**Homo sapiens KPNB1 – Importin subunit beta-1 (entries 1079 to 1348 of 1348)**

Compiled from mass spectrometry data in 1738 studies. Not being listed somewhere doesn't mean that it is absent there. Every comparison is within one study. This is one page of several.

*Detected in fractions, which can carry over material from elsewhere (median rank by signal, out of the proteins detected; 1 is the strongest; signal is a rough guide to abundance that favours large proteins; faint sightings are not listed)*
  LN-18 cells, culture medium  rank 120 of 510 (1 study)
  Jurkat cells, nucleus  rank 240 of 1900 (1 study)
  16HBE14o- cells, microvesicles (Homo sapiens with Mycobacteroides abscessus)  rank 370 of 4500 (1 study)
  cerebral cortex, synaptoneurosomes  rank 400 of 5400 (1 study)
  SW480 cells, culture medium  rank 330 of 3700 (2 studies, 220 to 440)
  kidney organoids, extracellular matrix  rank 330 of 3500 (1 study)
  SH-SY5Y cells, extracellular neuromelanin-like granules  rank 240 of 1900 (1 study)
  spinal cord, synaptoneurosomes  rank 420 of 5500 (1 study)
  MCF-7 cells, extracellular vesicles  rank 260 of 2100 (3 studies, 96 to 340)
  U2OS cells, nucleus  rank 270 of 2300 (2 studies, 230 to 320)
  U2OS cells, chromatin  rank 350 of 3600 (2 studies, 310 to 380)
  MIHA cells, extracellular vesicles  rank 250 of 1800 (1 study)
  angular gyrus, Sarkosyl-soluble fraction  rank 370 of 4000 (1 study)
  BV-173 cells, cell surface  rank 290 of 2500 (1 study)
  SK-BR-3 cells, membranes  rank 290 of 2500 (1 study)
  salivary pellicle, 3-min pellicle  rank 120 of 440 (1 study)
  RL95-2 cells, extracellular vesicles  rank 230 of 1400 (1 study)
  HL-60 cells, nucleus  rank 220 of 1300 (1 study)
  NB-19 cells, culture medium  rank 170 of 750 (1 study)
  H2228 cells, culture medium  rank 220 of 1300 (1 study)
  H1650 cells, culture medium  rank 160 of 730 (1 study)
  pancreatic stellate cells, cell surface  rank 260 of 1800 (1 study)
  EBV B lymphoblastoid cells, cell surface  rank 320 of 2700 (1 study)
  metastatic melanoma tissue, extracellular vesicles  rank 480 of 6000 (1 study)
  CD4+ T cells, extracellular vesicles  rank 200 of 1000 (1 study)
  HEK293T cells, lysosomes  rank 330 of 2700 (1 study)
  IMR-90 cells, lysosomes  rank 230 of 1300 (1 study)
  L363 cells, cell surface  rank 340 of 3000 (1 study)
  Kelly cells, culture medium  rank 170 of 690 (1 study)
  ARH-77 cells, cell surface  rank 320 of 2500 (1 study)
  A549 cells, culture medium  rank 340 of 2900 (2 studies, 330 to 360)
  red blood cells, membranes  rank 210 of 1100 (1 study)
  trophectoderm stem cells, cell surface  rank 200 of 1000 (1 study)
  HepG2 cells, culture medium  rank 220 of 1100 (1 study)
  HCT116 cells, mitochondria  rank 340 of 2700 (1 study)
  RS4;11 cells, cell surface  rank 340 of 2600 (1 study)
  KOPN-8 cells, cell surface  rank 300 of 2100 (1 study)
  16HBE14o- cells, extracellular vesicles  rank 190 of 830 (1 study)
  HEK293 cells, mitochondria  rank 370 of 3100 (6 studies, 130 to 840)
  iPSC-derived astrocytes, culture medium  rank 370 of 3100 (1 study)
  keratinocytes, culture medium  rank 270 of 1600 (1 study)
  fibroblasts, organelles (Homo sapiens with Murine respirovirus)  rank 550 of 6700 (1 study)
  bronchial epithelial cells, mucus  rank 420 of 4000 (1 study)
  NBL-S cells, plasma membrane  rank 470 of 4800 (1 study)
  A431 cells, culture medium  rank 230 of 1100 (1 study)
  fetal cortex cerebroids, soluble ECM fraction  rank 360 of 2800 (1 study)
  nasal epithelial cells, mucus  rank 430 of 4000 (1 study)
  SK-N-BE(2)-C cells, plasma membrane  rank 480 of 4900 (1 study)
  PLB-985 cells, extracellular vesicles  rank 270 of 1500 (1 study)
  PLB-985 cells, extracellular vesicles (Homo sapiens with Aspergillus fumigatus)  rank 270 of 1500 (1 study)
  C91/PL cells, virions (Homo sapiens with Human T-lymphotropic virus 1)  rank 310 of 2100 (1 study)
  MDA-MB-231 cells, extracellular vesicles  rank 300 of 1800 (6 studies, 160 to 330)
  NLF cells, plasma membrane  rank 460 of 4300 (1 study)
  NCI-H358 tumoroids, extracellular matrix extract  rank 350 of 2500 (1 study)
  THP-1 macrophages, culture medium  rank 240 of 1200 (3 studies, 240 to 290)
  RPMI 8226 cells, cell surface  rank 380 of 2900 (2 studies, 320 to 450)
  iPSC-derived cardiac fibroblast matrix, decellularized extracellular matrix  rank 540 of 5700 (1 study)
  fibroblasts, organelles  rank 590 of 6700 (1 study)
  N/TERT keratinocytes, cell surface  rank 380 of 2800 (1 study)
  MOLM-13 cells, mitochondria  rank 330 of 2100 (1 study)
  MM.1S cells, cell surface  rank 400 of 2900 (1 study)
  HCC4018 cells, culture medium  rank 280 of 1500 (1 study)
  skin, cellular extract  rank 280 of 1500 (1 study)
  HT-1197 cells, amyloid fraction  rank 280 of 1500 (1 study)
  myotubes, culture medium  rank 370 of 2500 (1 study)
  endothelial cell-pericyte junctions, cell-cell junctions  rank 190 of 630 (1 study)
  Man-13 embryonic stem cells, culture medium  rank 360 of 2300 (1 study)
  U2OS cells, mitochondria-enriched membranes  rank 470 of 3900 (1 study)
  SUP-B15 cells, cell surface  rank 370 of 2300 (1 study)
  REH cells, cell surface  rank 370 of 2300 (1 study)
  U2OS cells, mitochondria  rank 350 of 2100 (1 study)
  HepG2 cells, mitochondria  rank 320 of 1700 (1 study)
  HEK293F cells, microsomes  rank 460 of 3500 (1 study)
  SEM cells, cell surface  rank 380 of 2400 (1 study)
  monocyte-derived macrophages, culture medium  rank 240 of 930 (1 study)
  MRC-5 cells, membranes  rank 410 of 2800 (1 study)
  Jurkat cells, SMA-resistant membranes  rank 300 of 1500 (1 study)
  aorta, anion exchange late peak  rank 270 of 1200 (1 study)
  REH cells, nucleus  rank 290 of 1400 (1 study)
  AsPC-1 cells, culture medium  rank 290 of 1300 (1 study)
  U2OS cells, mitochondrial membranes  rank 480 of 3600 (1 study)
  K562 cells, extracellular vesicles  rank 340 of 1700 (2 studies, 330 to 340)
  aorta, anion exchange early peak  rank 280 of 1200 (1 study)
  MDS-L cells, nucleus  rank 400 of 2400 (1 study)
  appendix, lysosome-enriched fraction  rank 380 of 2100 (1 study)
  fibroblasts, nucleus (Homo sapiens with Murine respirovirus)  rank 680 of 6600 (1 study)
  ARPE-19 cells, extracellular vesicles  rank 340 of 1700 (1 study)
  blood plasma, extracellular vesicles  rank 360 of 1800 (3 studies, 270 to 640)
  bronchoalveolar lavage fluid, depleted of abundant proteins  rank 340 of 1700 (1 study)
  fibroblasts, nucleus  rank 700 of 6600 (1 study)
  HF-TERT fibroblasts, cell surface (Homo sapiens with human cytomegalovirus)  rank 360 of 1700 (1 study)
  HD-MB03 cells, nucleus  rank 400 of 2200 (1 study)
  substantia nigra pars compacta, neuromelanin granules  rank 300 of 1200 (1 study)
  umbilical vein endothelial cells, mitochondria (Homo sapiens with Acinetobacter baumannii)  rank 440 of 2600 (1 study)
  A549 cells, nucleus  rank 340 of 1500 (1 study)
  BxPC-3 cells, culture medium  rank 440 of 2600 (1 study)
  MDA-MB-231 cells, membranes  rank 580 of 4300 (1 study)
  Kelly cells, plasma membrane  rank 510 of 3400 (1 study)
  SK-N-AS cells, plasma membrane  rank 590 of 4400 (1 study)
  HUVEC, extracellular matrix deposit  rank 370 of 1700 (1 study)
  3D bone model, culture medium  rank 420 of 2300 (1 study)
  breast cancer cell lines, culture medium  rank 340 of 1500 (1 study)
  fibroblasts, culture medium  rank 320 of 1300 (1 study)
  SK-OV-3 cells, extracellular vesicles  rank 300 of 1200 (1 study)
  HaCaT cells, culture medium  rank 300 of 1100 (1 study)
  engineered vascular tissue, ECM-enriched extract (guanidine)  rank 800 of 7800 (1 study)
  virions (Zaire ebolavirus with Homo sapiens)  rank 520 of 3300 (1 study)
  MCF10A cells, extracellular vesicles  rank 410 of 2100 (1 study)
  adipocytes, mitochondria  rank 400 of 2000 (1 study)
  fibroblasts, mitochondria  rank 440 of 2300 (1 study)
  mesenchymal stromal cells, extracellular vesicles  rank 430 of 2200 (1 study)
  A549 cells, late endosomes (Homo sapiens with Influenza A virus)  rank 780 of 7200 (1 study)
  mesenchymal stem cells, culture medium  rank 280 of 950 (1 study)
  SH-SY5Y cells, plasma membrane  rank 630 of 4600 (1 study)
  dental pulp stem cells, culture medium  rank 440 of 2300 (1 study)
  amniotic mesenchymal stem cells, culture medium  rank 290 of 970 (1 study)
  DOK cells, migrasomes  rank 440 of 2300 (1 study)
  RPE1 cells, DNA-protein cross-links  rank 440 of 2200 (1 study)
  TOM-1 cells, cell surface  rank 450 of 2300 (1 study)
  platelets, secretome  rank 410 of 1900 (1 study)
  breast adipose tissue, extracellular vesicles  rank 450 of 2300 (1 study)
  breast fibroblasts, extracellular vesicles  rank 320 of 1100 (1 study)
  HEK293 cells, exported nanoparticle-condensate complexes  rank 480 of 2500 (1 study)
  RT4 cells, amyloid fraction  rank 340 of 1300 (1 study)
  iPSC-derived motor neurons, synaptosomes  rank 560 of 3300 (1 study)
  brain white matter, myelin  rank 660 of 4600 (1 study)
  HEK293 cells, nucleus  rank 340 of 1200 (1 study)
  adipocytes, culture medium  rank 390 of 1600 (1 study)
  BJ fibroblasts, protein aggregates  rank 380 of 1500 (1 study)
  induced pluripotent stem cells, mitochondria-enriched membranes  rank 570 of 3300 (1 study)
  retinal pigment epithelium, mitochondria-enriched fraction  rank 640 of 4100 (1 study)
  colorectal cancer organoids, culture medium  rank 610 of 3700 (1 study)
  cerebral organoids, extracellular vesicles  rank 360 of 1300 (1 study)
  HBEC34-KT cells, culture medium  rank 380 of 1400 (1 study)
  seminal plasma, extracellular vesicles  rank 480 of 2200 (1 study)
  KU812 cells, RNA-binding proteome  rank 380 of 1400 (1 study)
  THP-1 macrophages, lipid droplets  rank 410 of 1600 (1 study)
  AC16 cells, extracellular vesicles  rank 460 of 2000 (1 study)
  AGS cells, extracellular vesicles (Homo sapiens with Helicobacter pylori)  rank 410 of 1600 (1 study)
  myoblasts, membranes  rank 580 of 3000 (1 study)
  umbilical vein endothelial cells, mitochondria  rank 570 of 2900 (1 study)
  AGS cells, extracellular vesicles  rank 410 of 1400 (1 study)
  lung adenocarcinoma cell lines, membranes  rank 520 of 2200 (1 study)
  white matter, extracellular vesicles  rank 660 of 3500 (1 study)
  lung, soluble fraction  rank 530 of 2300 (1 study)
  KM12L4a cells, culture medium  rank 590 of 2700 (1 study)
  aorta, whole extract  rank 500 of 2000 (1 study)
  MCF-12F cells, mitochondria  rank 520 of 2100 (1 study)
  ASC52telo cells, extracellular vesicles  rank 700 of 3700 (1 study)
  ascites, extracellular vesicles  rank 560 of 2400 (2 studies, 420 to 700)
  neuroblastoma xenograft, plasma membrane  rank 760 of 4300 (1 study)
  HEK293 cells, polysome fractions 9-10  rank 630 of 2900 (1 study)
  HEK293F cells, sucrose cushion pellet  rank 540 of 2000 (1 study)
  fibroblasts, mitochondria-enriched membranes  rank 680 of 3100 (1 study)
  SH-SY5Y cells, cell surface  rank 600 of 2300 (1 study)
  retina, RIPA buffer extract  rank 850 of 4600 (1 study)
  A549 cells, early endosomes (Homo sapiens with Influenza A virus)  rank 1100 of 7400 (1 study)
  brain, sarkosyl-insoluble fraction  rank 630 of 2500 (1 study)
  HEK293 cells, polysome fractions 11-20  rank 620 of 2300 (1 study)
  HEK293T cells, mitochondria  rank 700 of 2800 (1 study)
  stem cells from human exfoliated deciduous teeth, culture medium  rank 620 of 2100 (1 study)
  HAP1 cells, mitochondria  rank 720 of 2700 (1 study)
  blood plasma, depleted of abundant proteins  rank 740 of 2600 (4 studies, 250 to 940)
  liver, low-speed pellet  rank 880 of 3600 (1 study)
  retina, lysis buffer extract  rank 1000 of 4400 (1 study)
  angular gyrus, sarkosyl-insoluble fraction  rank 1700 of 7500 (1 study)

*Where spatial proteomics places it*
  cytosol  U2OS cells, HFFF2 cells, SGBS adipocytes, THP-1 cells, iPSC-CMs, CFBE41o- cells, A549 cells
  cytoplasm  MRC-5 cells, fibroblasts

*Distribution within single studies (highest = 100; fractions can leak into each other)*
  induced pluripotent stem cells 100, neural progenitor cells 78, cortical neurons 32
  hepatic stellate cells 100, liver sinusoidal endothelial cells 87, Kupffer cells 42, hepatocytes 35
  COR-L24 cells 100, TT cells 48, SU.86.86 cells 47, KYSE-270 cells 41
  PL45 cells 100, MIA PaCa-2 cells 62, Hs 766T cells 52, AsPC-1 cells 34
  HFE cells 100, NUGC cells 60, MKN cells 48
  induced pluripotent stem cells 100, iPSC-derived endothelial cells 46, HUVEC 36
  fractions of trophectoderm stem cells: extracellular vesicles 100, whole 78, nanovesicles 37
  U266 cells extracellular vesicles 100, MM.1S cells extracellular vesicles 39, H929 cells extracellular vesicles 38
  Panc 10.05 cells 100, PANC-1 cells 92, SW1990 cells 90, HPAC cells 73, down to AsPC-1 cells 55
  GIN31 cells 100, GIN8 cells 87, GIN28 cells 73, astrocytes 41
  PANC-1 cells 100, PANC-1 and stellate cell co-culture 84, pancreatic stellate cells 49
  JHOC-5 cells 100, CaOV3 cells 85, A2780 cells 82, ES-2 cells 81, down to OVSAHO cells 50
  reticulocytes 100, red blood cells 52, bone marrow reticulocytes 45
  MDA-MB-231 cells mitochondria 100, T47D cells mitochondria 65, MCF-12F cells mitochondria 16
  fractions of aorta: anion exchange early peak 100, anion exchange late peak 79, whole extract 24
  fractions of aorta: anion exchange late peak 100, whole extract 40, heparin cation exchange peak 12
  fractions of MDA-MB-231 cells: blebbisomes 100, motile vesicles 89, large extracellular vesicles 80, small extracellular vesicles 35

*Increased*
  human 22Rv1 prostate cancer cells; PeS-9 (4 µM, 48 h) vs DMSO vehicle: 1.5× (n=3)
  extracellular vesicles isolated from human amniotic fluid; term vs second trimester gestation: 1.5× (n=6)
  human Calu-3 cells; SARS-CoV-2 infection (24 h) vs mock: 1.3× (n=3)
  human HEK293T cells; MG132 vs DMSO in cysteine-free medium: 1.5× (n=4)
  lysosomes purified from human HEK293T cells; LYSET knockout vs wild type: 2.1× (n=3)
  macrophages differentiated from human induced pluripotent stem cells; IFNγ plus LPS (48 h) vs untreated: 1.6× (n=3)
  macrophages differentiated from human induced pluripotent stem cells; IFNγ plus LPS vs IL-4 (48 h): 1.6× (n=3)
  lysosomes isolated by Lyso-IP from human K562 CRISPRi cells (total lysosomal extract); ATP6V1E1 knockdown vs non-targeting control: 1.3× (n=3)
  surgically resected lung tissue from lung adenocarcinoma patients; lung adenocarcinoma vs matched adjacent normal lung: 1.9× (n=22)
  airway cells laser-microdissected from human lung tissue sections; fibrotic honeycomb airways vs non-fibrotic control airways: 1.7× (n=6)
  human MDA-MB-435 cells; CPYPP (10 µM, 24 h) vs untreated: 1.7× (n=2)
  human PC3 prostate cancer cells vs human RWPE-1 benign prostate epithelial cells; PC3 prostate cancer cells vs benign RWPE-1 cells, both in MEM: 1.8× (n=3)
  human induced pluripotent stem cell-derived retinal pigment epithelium monolayers; 48 h after enzymatic dissociation vs undissociated monolayer: 1.5× (n=3)
  full-thickness skin biopsies from leg wounds of healthy older adults; 7 days after wounding vs 1 day after wounding: 1.4× (n=14)
  extracellular vesicles from human U266 multiple myeloma cells vs extracellular vesicles from human MM.1s multiple myeloma cells; U266 EVs vs MM.1s EVs: 2.5× (n=3)
  chromatin fraction of human U2OS cells; H2O2 (60 min) vs untreated: 2.1× (n=4)
  culture supernatant of human U937 cells; TNF plus Smac mimetic plus IDN-6556 (7 h) vs untreated: 1.7× (n=4)

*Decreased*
  human A549 lung carcinoma cells (lysate); actinomycin D + nutlin-3a vs untreated: 1.7× (n=3)
  aortic valve tissue from human patients; severe calcific aortic stenosis vs non-stenotic controls: 1.6× (n=9)
  human bone marrow-derived mesenchymal stromal cells expanded in culture; adipogenic differentiation (14 days) vs undifferentiated: 1.6× (n=5)
  human bone marrow reticulocytes vs human circulating reticulocytes isolated from peripheral blood; bone marrow (immature) reticulocytes vs circulating reticulocytes: 2.3× (n=4)
  conditioned basal media from primary human coronary artery smooth muscle cells; wild-type anastellin (30 µM, 24 h) vs untreated: 3.6× (n=3)
  conditioned basal media from primary human coronary artery smooth muscle cells; L37AY40A mutant anastellin (30 µM, 24 h) vs untreated: 2.2× (n=3)
  cortical neurons differentiated from human induced pluripotent stem cells vs neural progenitor cells differentiated from human induced pluripotent stem cells; neurons vs neural progenitor cells: 2.5× (n=6)
  10-week cortical organoids differentiated from human induced pluripotent stem cells vs human induced pluripotent stem cells (UCLiOO017-A-1 line); cortical organoids (BrainPhys medium) vs undifferentiated iPSCs: 1.6× (n=3)
  human neocortex-derived neuroepithelial stem cell cultures; 30 days of differentiation vs undifferentiated stem cells: 1.9× (n=3)
  human neocortex-derived neuroepithelial stem cell cultures; 60 days of differentiation vs undifferentiated stem cells: 1.7× (n=3)
  human neocortex-derived neuroepithelial stem cell cultures; 90 days of differentiation vs undifferentiated stem cells: 1.6× (n=3)
  human neocortex-derived neuroepithelial stem cell cultures; 120 days of differentiation vs undifferentiated stem cells: 2.3× (n=2)
  human HEK293 cells; MRPS27 knockout vs wild type: 1.5× (n=4)
  human induced pluripotent stem cells undergoing hepatogenic differentiation; day 12 of HC3X differentiation vs day 0 undifferentiated: 2.2× (n=4)
  human induced pluripotent stem cells undergoing hepatogenic differentiation; day 20 of HC3X differentiation vs day 0 undifferentiated: 2.2× (n=4)
  polysomes isolated from human Huh7 cells; poliovirus (3 h) vs mock: 2.5× (n=3)
  induced hepatocytes differentiated from human iPSCs in culture vs human induced pluripotent stem cells; induced hepatocytes vs iPSCs, both control: 1.9× (n=5)
  human hiPSC-derived Ngn2-induced neurons vs human hiPSCs; Ngn2-induced neurons (18 days) vs hiPSCs: 1.7× (n=2)
  human iPSC-derived NGN2-induced glial-free excitatory neurons (igNeurons) differentiated from iPSCs; 9 days of differentiation vs undifferentiated iPSCs: 1.8× (n=3)
  human iPSC-derived NGN2-induced glial-free excitatory neurons (igNeurons) differentiated from iPSCs; day 40 neurons vs undifferentiated iPSCs: 3.5× (n=3)
  human iPSC-derived cardiomyocytes; day 60 vs day 5 of maturation, cTnC D65A mutant: 1.7× (n=3)
  human iPSC-derived endothelial cells vs human induced pluripotent stem cells; iPSC-derived endothelial cells (day 21) vs undifferentiated iPSCs: 2.1× (n=3)
  human KOLF2.1J iPSCs differentiated into neurons in culture; day 7 of neuronal differentiation vs undifferentiated iPSCs: 1.6× (n=5)
  human KOLF2.1J iPSCs differentiated into neurons in culture; day 10 of neuronal differentiation vs undifferentiated iPSCs: 1.6× (n=5)
  human KOLF2.1J iPSCs differentiated into neurons in culture; day 14 of neuronal differentiation vs undifferentiated iPSCs: 1.5× (n=5)
  human KOLF2.1J iPSCs differentiated into neurons in culture; day 21 of neuronal differentiation vs undifferentiated iPSCs: 1.8× (n=5)
  human KOLF2.1J iPSCs differentiated into neurons in culture; day 28 of neuronal differentiation vs undifferentiated iPSCs: 1.8× (n=5)
  human Ff-I01 iPSCs differentiated into hepatocyte-like cells in 2D culture; day 7 of differentiation vs day 0 iPSCs: 1.9× (n=3)
  human Ff-I01 iPSCs differentiated into hepatocyte-like cells in 2D culture; day 9 of differentiation vs day 0 iPSCs: 2.1× (n=3)
  human Ff-I01 iPSCs differentiated into hepatocyte-like cells in 2D culture; day 11 of differentiation vs day 0 iPSCs: 2.4× (n=3)
  human Ff-I01 iPSCs differentiated into hepatocyte-like cells in 2D culture; day 13 of differentiation vs day 0 iPSCs: 2.6× (n=3); this study has 2 more such comparisons
  immortalized human KM155C25 skeletal muscle satellite cells; differentiation day 3 (72 h) vs proliferating myoblasts (day -1): 1.4× (n=3)
  immortalized human KM155C25 skeletal muscle satellite cells; differentiation day 4 (96 h) vs proliferating myoblasts (day -1): 1.4× (n=3)
  human erythrocytes isolated from peripheral blood vs human circulating reticulocytes isolated from peripheral blood; erythrocytes vs circulating reticulocytes: 1.9× (n=4)
  culture supernatant of human THP-1 cells; TNF plus cycloheximide (4 h) vs before treatment: 2.3× (n=4)
  culture supernatant of human THP-1 cells; TNF plus cycloheximide (24 h) vs before treatment: 1.8× (n=4)
  decalcified lumbar vertebral cancellous bone from human cadavers; osteoblastic vs osteolytic prostate cancer bone metastasis: 1.6× (n=14)
  human WaGa Merkel cell carcinoma cells; TA shRNA knockdown vs no knockdown, both with doxycycline for 9 days: 1.8× (n=3)
  human WI-38 fibroblast cells; aging vs control: 1.5×

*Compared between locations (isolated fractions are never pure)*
  Homo sapiens A549 cells; late vs early endosomes, infected without amphotericin B: 1.6× higher (n=3)
  guanidine-HCl extracts of thoracic aortic aneurysm tissue from patients; anion exchange late peak vs protein extract: 2.2× higher (n=4)
  guanidine-HCl extracts of thoracic aortic aneurysm tissue from patients; anion exchange early peak vs protein extract: 3.8× higher (n=3)
  guanidine-HCl extracts of thoracic aortic aneurysm tissue from patients; heparin cation exchange peak vs protein extract: 3.5× lower (n=4)
  Homo sapiens ascites; EV-rich SEC fraction vs bulk protein SEC fraction: 11× higher (n=12)
  Homo sapiens cardiac progenitor cells extracellular vesicles; P1 subpopulation vs unfractionated bulk sEVs: 1.7× lower (n=4)
  Homo sapiens CD4+ T cells; membrane/organelle fraction vs cytosol, resting cells: 2× lower (n=3)
  Homo sapiens cultured cells; nucleus vs cytoplasm in mock-infected cells: 1.9× higher (n=4)
  conditioned medium of human DiFi colorectal cancer cells; exomeres vs extracellular vesicle pellet, 2D culture: 2× higher (n=3)
  conditioned medium of human DiFi colorectal cancer cells; supermeres vs extracellular vesicle pellet, 3D culture: 2.1× lower (n=3)
  Homo sapiens; tumor cell regions vs cancer-associated fibroblast regions: 1.8× higher (n=3)
  human HEK293T cells expressing cleavable epitope-tagged SEC61b; microsomes vs cell lysate: 1.4× lower (n=3)
  Homo sapiens; hepatic stellate cells vs hepatocytes: 2.6× higher (n=3)
  Homo sapiens; HepG2 cells vs PH5CH hepatocytes: 1.6× lower (n=3)
  Homo sapiens; Huh-7 Lunet hepatoma cells vs HEK293 cells: 1.5× lower (n=4)
  Homo sapiens; HUVECs vs iPSCs: 2.8× lower (n=3)
  extracellular vesicles from conditioned medium of human Jurkat cells; 100,000 g pellet vs 10,000 g pellet: 1.9× lower (n=3)
  Homo sapiens; KURAMOCHI vs NIHOVCAR3 cells: 1.6× lower (n=6)
  Homo sapiens; KURAMOCHI vs CAOV3 cells: 1.7× lower (n=6)
  Homo sapiens; liver sinusoidal endothelial cells vs hepatocytes: 2.5× higher (n=3)
  Homo sapiens; MCF-7 vs HEK293 cells: 1.9× lower (n=3)
  extracellular vesicles from human MDA-MB-231 breast cancer cells; MoVes vs small EVs: 2.7× higher (n=3)
  Homo sapiens extracellular vesicles; MDA-MB-453 exosomes vs MCF7 exosomes: 5× higher (n=4)
  serum-free conditioned medium of human MRC5 lung fibroblasts; extracellular vesicle fraction vs soluble factor fraction: 5.2× lower (n=5)
  Homo sapiens; PC3 vs 22RV1 cells, both vehicle controls in full medium: 1.9× higher (n=2)
  human SW480 colorectal cancer cells; small extracellular vesicles vs cell lysate: 1.7× lower (n=3)
  human SW620 colorectal cancer cells; small extracellular vesicles vs cell lysate: 2.1× lower (n=3)

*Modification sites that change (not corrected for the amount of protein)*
  S715 phosphorylation (Q14974): human DLD-1 cells; 10% serum (10 min) vs untreated: 59× lower (n=4)
  T412 phosphorylation (Q14974): human DLD-1 cells; 10% serum (10 min) vs untreated: 4.8× higher (n=4)